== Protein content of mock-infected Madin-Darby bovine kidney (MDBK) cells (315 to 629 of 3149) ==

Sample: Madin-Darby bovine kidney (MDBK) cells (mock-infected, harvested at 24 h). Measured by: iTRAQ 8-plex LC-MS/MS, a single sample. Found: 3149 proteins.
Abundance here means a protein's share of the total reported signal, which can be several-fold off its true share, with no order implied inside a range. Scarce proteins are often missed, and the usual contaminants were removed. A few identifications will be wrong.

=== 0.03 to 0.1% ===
symbol	description
AARSD1	Alanyl-tRNA-editing protein Aarsd1
ABCE1	ABCE1 protein
ABHD14A	Uncharacterized protein
ACAA2	3-ketoacyl-CoA thiolase, mitochondrial
ACADVL	Very long-chain specific acyl-CoA dehydrogenase, mitochondrial
ACAT1	Acetyl-CoA acetyltransferase, mitochondrial
ACIN1	Apoptotic chromatin condensation inducer 1
ACO1	Cytoplasmic aconitate hydratase
ACTR3	Actin-related protein 3
ADAR	Adenosine deaminase, RNA specific
ADH5	Alcohol dehydrogenase class-3
AFDN	Afadin, adherens junction formation factor
AIFM1	Apoptosis inducing factor mitochondria associated 1
AK3	GTP:AMP phosphotransferase AK3, mitochondrial
ANP32B	Acidic leucine-rich nuclear phosphoprotein 32 family member B
AP2B1	AP-1 complex subunit beta-1
AP2M1	AP-2 complex subunit mu
ARCN1	Coatomer subunit delta
ARHGDIA	Rho GDP-dissociation inhibitor 1
ARHGEF2	Rho/Rac guanine nucleotide exchange factor 2
ARPC1B	Actin-related protein 2/3 complex subunit 1B
ARPC4	Actin-related protein 2/3 complex subunit 4
ARPC5	Actin-related protein 2/3 complex subunit 5
ASRGL1	Isoaspartyl peptidase/L-asparaginase
ATP2A2	Calcium-transporting ATPase
ATP2B1	Calcium-transporting ATPase
ATP5F1C	ATP synthase F(1) complex subunit gamma, mitochondrial
ATP5IF1	ATPase inhibitor, mitochondrial
ATP5PB	ATP synthase peripheral stalk subunit b, mitochondrial
ATP5PD	ATP synthase peripheral stalk subunit d, mitochondrial
ATP6V1A	V-type proton ATPase catalytic subunit A
ATP6V1C1	V-type proton ATPase subunit C 1
ATXN2L	Ataxin 2 like
BAG3	BAG3 protein
BCAP31	B-cell receptor-associated protein 31
BIN1	Bridging integrator 1
C7orf55-LUC7L2	C7orf55-LUC7L2 readthrough
CALD1	Non-muscle caldesmon
CANX	Calnexin
CAPG	Macrophage-capping protein
CAPN2	Calpain-2 catalytic subunit
CARS	CARS protein
CAST	Calpastatin
CAT	Catalase
CAV1	Caveolin
CAVIN1	Caveolae associated protein 1
CCAR2	Cell cycle and apoptosis regulator 2
CDK1	Cyclin-dependent kinase 1
CFL1	Cofilin 1 (Non-muscle)
CHCHD3	MICOS complex subunit MIC19
CHD4	Chromodomain helicase DNA binding protein 4
CIP29	Cytokine induced protein 29 kDa
CKAP5	Cytoskeleton associated protein 5
CLUH	Clustered mitochondria protein homolog
CNN2	Calponin-2
COPB1	Coatomer subunit beta
COPG1	Coatomer subunit gamma
CORO1C	Coronin
COX4I1	Cytochrome c oxidase subunit 4 isoform 1, mitochondrial
CPNE3	CPNE3 protein
CTBP2	C-terminal-binding protein 2
CTNNB1	Catenin beta-1
CTPS1	CTP synthase
DBN1	Drebrin 1
DCTN1	DCTN1 protein
DCTN2	Dynactin subunit 2
DDB1	DNA damage-binding protein 1
DDOST	Dolichyl-diphosphooligosaccharide--protein glycosyltransferase 48 kDa subunit
DDX17	DDX17 protein
DDX23	DDX23 protein
DDX31	RNA helicase
DDX46	DEAD-box helicase 46
DEK	DEK protein
DLAT	Dihydrolipoyllysine-residue acetyltransferase component of pyruvate dehydrogenase complex
DLD	Dihydrolipoyl dehydrogenase, mitochondrial
DNAJA1	DnaJ homolog subfamily A member 1
DNMT1	DNA (cytosine-5)-methyltransferase 1
DPP3	Dipeptidyl peptidase 3
DPYSL2	Dihydropyrimidinase-related protein 2
ECHS1	Enoyl-CoA hydratase, mitochondrial
EFTUD2	116 kDa U5 small nuclear ribonucleoprotein component
EHD1	EH domain-containing protein 1
EIF2S3	Eukaryotic translation initiation factor 2 subunit 3
EIF3B	Eukaryotic translation initiation factor 3 subunit B
EIF3E	Eukaryotic translation initiation factor 3 subunit E
EIF3H	Eukaryotic translation initiation factor 3 subunit H
EIF3I	Eukaryotic translation initiation factor 3 subunit I
EIF4A3	Eukaryotic initiation factor 4A-III
EIF5B	Eukaryotic translation initiation factor 5B
ELAVL1	ELAV-like protein
EML4	Echinoderm microtubule associated protein like 4
EPB41L2	Erythrocyte membrane protein band 4.1-like 2 variant 2
ERMP1	Endoplasmic reticulum metallopeptidase 1
ESYT1	Extended synaptotagmin 1
ESYT2	Extended synaptotagmin 2
ETF1	Eukaryotic peptide chain release factor subunit 1
ETFB	Electron transfer flavoprotein subunit beta
F1MUU9	Uncharacterized protein
FAU	Small ribosomal subunit protein eS30
FH	Fumarate hydratase
FKBP9	Peptidyl-prolyl cis-trans isomerase FKBP9
FN1	Fibronectin
FSCN1	Fascin
FUS	RNA-binding protein FUS
FXR1	Fragile X mental retardation syndrome-related protein 1
GALK1	Galactokinase
GART	Trifunctional purine biosynthetic protein adenosine-3
GCLC	Glutamate-cysteine ligase catalytic subunit
GLUD1	Glutamate dehydrogenase 1, mitochondrial
GNB1	Guanine nucleotide-binding protein G(I)/G(S)/G(T) subunit beta-1
GOT2	Aspartate aminotransferase, mitochondrial
GRPEL1	GrpE protein homolog 1, mitochondrial
GSN	Gelsolin
H-FABP	Heart fatty acid-binding protein
H1FX	H1 histone family member X
HADHB	Mitochondrial trifunctional protein, beta subunit
HARS1	Histidine--tRNA ligase, cytoplasmic
HIST1H1E	Histone cluster 1 H1 family member e
HMGCS1	3-hydroxy-3-methylglutaryl coenzyme A synthase
HMGN1	Non-histone chromosomal protein HMG-14
HMOX2	Heme oxygenase (Decycling) 2
HNRNPA0	Heterogeneous nuclear ribonucleoprotein A0
HNRNPA3	Heterogeneous nuclear ribonucleoprotein A3
HNRNPAB	Heterogeneous nuclear ribonucleoprotein A/B
HNRNPD	HNRNPD protein
HNRNPH1	Heterogeneous nuclear ribonucleoprotein H
HNRNPL	Uncharacterized protein
HNRNPR	HNRNPR protein
HSD17B4	Hydroxysteroid (17-beta) dehydrogenase 4
HSPA1B	Heat shock 70 kDa protein 1B
IPO5	Importin 5
IPO7	Importin 7
ISG15	Ubiquitin-like protein ISG15
ITGA5	Integrin alpha-5
ITGB1	Integrin beta-1
KARS	Lysine--tRNA ligase
KHDRBS1	KH RNA binding domain containing, signal transduction associated 1
KTN1	KTN1 protein
LAP3	Cytosol aminopeptidase
LARS	LARS protein
LASP1	LIM and SH3 domain protein 1
LGALS1	Galectin-1
LIMA1	LIM domain and actin binding 1
LOC100337367	Tumor protein, translationally-controlled 1-like
LOC101902561	Large ribosomal subunit protein eL21
LRPAP1	LDL receptor related protein associated protein 1
LTA4H	Leukotriene A-4 hydrolase
LUZP1	Leucine zipper protein 1
LYPLA1	Acyl-protein thioesterase 1
MACF1	Microtubule-actin cross-linking factor 1
MAP2K1	MAP2K1 protein
MCM2	DNA helicase
MCM4	DNA helicase
ME1	Malic enzyme
MGC139150	MGC139150 protein
MICAL1	[F-actin]-monooxygenase MICAL1
MOV10	Putative helicase MOV-10
MSH2	DNA mismatch repair protein Msh2
MTAP	S-methyl-5'-thioadenosine phosphorylase
MTDH	Metadherin
MTHFD1L	Monofunctional C1-tetrahydrofolate synthase, mitochondrial
MVP	Major vault protein
MYO18A	Myosin XVIIIA
MYO1C	Unconventional myosin-Ic
MYO6	Unconventional myosin-VI
NAA15	N(alpha)-acetyltransferase 15, NatA auxiliary subunit
NAGA	Alpha-N-acetylgalactosaminidase
NARS	Asparagine--tRNA ligase, cytoplasmic
NDUFS1	NADH-ubiquinone oxidoreductase 75 kDa subunit, mitochondrial
NEXN	Nexilin F-actin binding protein
NHERF1	Na(+)/H(+) exchange regulatory cofactor NHE-RF1
NME1	Nucleoside diphosphate kinase
NMRAL1	NmrA-like family domain-containing protein 1
NNT	NAD(P) transhydrogenase, mitochondrial
NOLC1	Nucleolar and coiled-body phosphoprotein 1
NOP2	NOP2 protein
NPEPPS	Aminopeptidase
NSFL1C	NSFL1 cofactor p47
NSUN2	NOP2/Sun RNA methyltransferase family member 2
NUDT21	Cleavage and polyadenylation specificity factor subunit 5
OLA1	Obg-like ATPase 1
PAICS	Uncharacterized protein
PAK2	Non-specific serine/threonine protein kinase
PC	Pyruvate carboxylase, mitochondrial
PCNA	Proliferating cell nuclear antigen
PDAP1	PDGFA associated protein 1
PDIA6	PDIA6 protein
PDLIM5	PDZ and LIM domain 5
PDLIM7	Enigma protein
PFAS	Phosphoribosylformylglycinamidine synthase
PFDN1	Prefoldin subunit 1
PFKL	ATP-dependent 6-phosphofructokinase, liver type
PGM1	Phosphoglucomutase-1
PGM2	PGM2 protein
PLBD2	Phospholipase B-like
PLXNB2	Plexin B2
PML	Protein PML
PNP	Purine nucleoside phosphorylase
PPP2R1A	Alpha isoform of regulatory subunit A, protein phosphatase 2
PRDX2	Peroxiredoxin-2
PRDX5	Peroxiredoxin-5, mitochondrial
PRDX6	Peroxiredoxin-6
PRKCSH	Glucosidase 2 subunit beta
PRMT5	Protein arginine N-methyltransferase 5
PRPS1	Ribose-phosphate pyrophosphokinase 1
PRRC2C	Proline rich coiled-coil 2C
PSAT1	Phosphoserine aminotransferase
PSIP1	PC4 and SFRS1-interacting protein
PSMA4	Proteasome subunit alpha type-4
PSMA5	Proteasome subunit alpha type-5
PSMB6	Proteasome subunit beta type-6
PSMC1	Proteasome (Prosome, macropain) 26S subunit, ATPase, 1
PSMC3	Proteasome 26S subunit, ATPase 3
PSMC4	26S proteasome regulatory subunit 6B
PSMC5	26S proteasome regulatory subunit 8
PSMD11	26S proteasome non-ATPase regulatory subunit 11
PSMD13	26S proteasome non-ATPase regulatory subunit 13
PSMD3	26S proteasome non-ATPase regulatory subunit 3
PSME1	Proteasome (Prosome, macropain) activator subunit 1 (PA28 alpha)
PSPH	Phosphoserine phosphatase
PTGES3	Prostaglandin E synthase 3
RAB11B	Ras-related protein Rab-11B
RAB1B	Ras-related protein Rab-1B
RAB2A	RAB2A, member RAS oncogene family
RAB7A	Ras-related protein Rab-7a
RAD23B	UV excision repair protein RAD23 homolog B
RALY	RALY heterogeneous nuclear ribonucleoprotein
RBBP4	Histone-binding protein RBBP4
RBM12	RNA binding motif protein 12
RBM12B	RNA binding motif protein 12B
RBM14	RNA-binding protein 14
RCC2	RCC2 protein
RDX	Radixin
RPL10A	Large ribosomal subunit protein uL1
RPL17	Large ribosomal subunit protein uL22
RPL18A	Large ribosomal subunit protein eL20
RPL24	Large ribosomal subunit protein eL24
RPL27	Large ribosomal subunit protein eL27
RPL30	Large ribosomal subunit protein eL30
RPL31	Large ribosomal subunit protein eL31
RPL32	Large ribosomal subunit protein eL32
RPL34	Ribosomal protein L34
RPL35A	Large ribosomal subunit protein eL33
RPL38	Large ribosomal subunit protein eL38
RPL9	Large ribosomal subunit protein uL6
RPLP0	Large ribosomal subunit protein uL10
RPN2	Dolichyl-diphosphooligosaccharide--protein glycosyltransferase subunit 2
RPS11	Small ribosomal subunit protein uS17
RPS12	Small ribosomal subunit protein eS12
RPS13	Small ribosomal subunit protein uS15
RPS14	Ribosomal protein S14
RPS15A	Small ribosomal subunit protein uS8
RPS16	Small ribosomal subunit protein uS9
RPS20	Small ribosomal subunit protein uS10
RPS21	Small ribosomal subunit protein eS21
RPS25	Small ribosomal subunit protein eS25
RPS28	Small ribosomal subunit protein eS28
RPSA	40S ribosomal protein SA
RSL1D1	Ribosomal L1 domain-containing protein 1
RTCB	RNA-splicing ligase RtcB homolog
RTRAF	Chromosome 14 open reading frame 166 ortholog
RUVBL2	RuvB-like helicase
S100A10	Protein S100-A10
S100A2	Protein S100-A2
SAE1	SUMO-activating enzyme subunit 1
SARS1	Serine--tRNA ligase, cytoplasmic
SBDS	Ribosome maturation protein SBDS
SCP2	Non-specific lipid-transfer protein
SDHA	Succinate dehydrogenase [ubiquinone] flavoprotein subunit, mitochondrial
SEC22B	SEC22 homolog B, vesicle trafficking protein (gene/pseudogene)
SEC31A	SEC31 homolog A, COPII coat complex component
SEPTIN7	Septin-7
SERPINB6	Serpin B6
SF3A1	Splicing factor 3A subunit 1
SF3B3	Splicing factor 3B subunit 3
SLC12A2	Solute carrier family 12 member 2
SLC25A24	Mitochondrial adenyl nucleotide antiporter SLC25A24
SMC1A	Structural maintenance of chromosomes protein 1A
SMC3	Structural maintenance of chromosomes protein
SNRPA	U1 small nuclear ribonucleoprotein A
SNRPA1	SNRPA1 protein
SNRPD2	Small nuclear ribonucleoprotein Sm D2
SNRPG	Small nuclear ribonucleoprotein G
SNX2	Sorting nexin-2
SRI	Sorcin
SRSF1	Serine/arginine-rich splicing factor 1
SSB	Lupus La protein homolog
SSRP1	FACT complex subunit SSRP1
STAT1	Signal transducer and activator of transcription
STRAP	Serine-threonine kinase receptor-associated protein
SUCLA2	Succinate--CoA ligase
SUPT16H	SPT16 homolog, facilitates chromatin remodeling subunit
SYNCRIP	Synaptotagmin binding cytoplasmic RNA interacting protein
TCERG1	Transcription elongation regulator 1
TFRC	Transferrin receptor
THOP1	Thimet oligopeptidase
TNPO1	Transportin-1
TOP1	DNA topoisomerase I
TRAP1	Heat shock protein 75 kDa, mitochondrial
TUBB5	Tubulin beta-5 chain
TXN	Thioredoxin
U2AF2	U2 snRNP auxiliary factor large subunit
UBAP2L	Ubiquitin associated protein 2-like
UBE2N	Ubiquitin-conjugating enzyme E2N-like
UBR4	Ubiquitin protein ligase E3 component n-recognin 4
UGGT1	UDP-glucose glycoprotein glucosyltransferase 1
UMPS	Uridine 5'-monophosphate synthase
UPF1	UPF1, RNA helicase and ATPase
UQCRC1	Cytochrome b-c1 complex subunit 1, mitochondrial
USO1	General vesicular transport factor p115
VAPB	Vesicle-associated membrane protein-associated protein B
VARS	Valyl-tRNA synthetase
VDAC1	Voltage-dependent anion-selective channel protein 1
XPO1	Exportin 1
YWHAG	14-3-3 protein gamma